**Ddx19a, RNA helicase in Rattus norvegicus**

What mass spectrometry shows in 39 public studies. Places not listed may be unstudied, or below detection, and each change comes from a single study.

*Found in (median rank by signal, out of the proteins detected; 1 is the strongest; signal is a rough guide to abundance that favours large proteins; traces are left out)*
* kidney tubules | rank 630 of 5900 (1 study)
* INS-1E cells | rank 920 of 10000 (1 study)
* kidney | rank 680 of 5100 (3 studies, 460 to 1100)
* INS-1 cells | rank 770 of 5000 (1 study)
* neurointermediate lobe of pituitary | rank 1100 of 7400 (2 studies, 1000 to 1100)
* Sertoli cells | rank 830 of 4400 (1 study)
* bone marrow mesenchymal stromal cells | rank 1100 of 7300 (1 study)
* urine | rank 630 of 1900 (1 study)
* cultured neuronal cells | rank 1200 of 6300 (1 study)
* R28 cells | rank 1000 of 4200 (1 study)
* PC12 cells | rank 1000 of 3900 (1 study)
* lung | rank 1300 of 5100 (1 study)
* spermatocytes | rank 1200 of 4300 (1 study)
* glomerulus | rank 1500 of 6200 (1 study)
* medial prefrontal cortex | rank 1300 of 4500 (1 study)
* oligodendrocyte precursor cells | rank 1100 of 3400 (1 study)
* cortical neurons | rank 1200 of 3300 (2 studies, 1000 to 1400)
* hippocampus | rank 1700 of 6200 (4 studies, 1100 to 2500)
* cardiac fibroblasts | rank 1200 of 2800 (1 study)
* spinal cord | rank 1800 of 6700 (2 studies, 1000 to 2600)
* skeletal muscle | rank 1300 of 3400 (1 study)
* cardiomyocytes | rank 1300 of 3000 (1 study)
* spermatids | rank 1500 of 4200 (1 study)
* trigeminal ganglion | rank 1600 of 4800 (1 study)
* testis | rank 1600 of 4400 (2 studies, 1100 to 2100)
* RCS cells | rank 1500 of 3400 (1 study)
* cerebellar white matter | rank 1800 of 4900 (1 study)
* brain | rank 1600 of 3900 (3 studies, 1400 to 3600)
* cerebellum molecular layer | rank 2000 of 5100 (1 study)
* submandibular gland | rank 1900 of 4700 (1 study)
* left ventricle | rank 2100 of 5400 (1 study)
* right ventricle | rank 2100 of 5300 (1 study)
* heart left ventricle | rank 1700 of 3300 (2 studies, 1600 to 1800)
* heart | rank 1400 of 2100 (2 studies, 1300 to 1400)
* right atrium | rank 2300 of 5700 (1 study)
* left atrium | rank 2300 of 5600 (1 study)
* medial amygdala | rank 2200 of 4500 (1 study)
* liver | rank 2000 of 3500 (2 studies, 1900 to 2100)
* nucleus accumbens | rank 2600 of 5900 (2 studies, 1600 to 3500)
* frontal cortex | rank 2500 of 4800 (1 study)
* neocortex | rank 2000 of 3300 (1 study)

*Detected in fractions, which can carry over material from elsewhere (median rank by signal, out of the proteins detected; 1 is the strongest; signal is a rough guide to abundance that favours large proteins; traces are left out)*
* INS-1E cells, cytoplasm | rank 410 of 6800 (1 study)
* L6 myoblasts, membranes | rank 1200 of 6200 (1 study)
* INS-1E cells, nucleus | rank 2000 of 9300 (1 study)
* INS-1E cells, membranes | rank 2200 of 9300 (1 study)

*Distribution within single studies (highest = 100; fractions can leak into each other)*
* kidney 100, lung 33, skeletal muscle 32, testis 18
* fractions of INS-1E cells: cytoplasm 100, whole 30, nucleus 13, membranes 9

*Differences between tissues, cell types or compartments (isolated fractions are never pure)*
* Rattus norvegicus INS-1E cells; cytoplasm vs total lysate: 2.5-fold higher (n=3)
* Rattus norvegicus INS-1E cells; membrane fraction vs total lysate: 4-fold lower (n=3)
* Rattus norvegicus INS-1E cells; nucleus vs total lysate: 2.4-fold lower (n=3)
* Rattus norvegicus; tubules vs glomeruli, after ex vivo perifusion: 4.3-fold higher (n=3)
* Rattus norvegicus; lung vs kidney: 3.2-fold lower (n=4)
* Rattus norvegicus; leg muscle vs kidney: 2.8-fold lower (n=4)
* Rattus norvegicus; testis vs kidney: 5.3-fold lower (n=4)